Felis catus GFPT1 (glutamine--fructose-6-phosphate transaminase (isomerizing))

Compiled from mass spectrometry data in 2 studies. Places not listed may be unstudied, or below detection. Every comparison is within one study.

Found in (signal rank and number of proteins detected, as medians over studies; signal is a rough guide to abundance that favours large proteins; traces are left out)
- renal cortex	#600 of 2600 (1 study)
- renal medulla	#700 of 2400 (1 study)
- blood serum	#1000 of 1600 (1 study)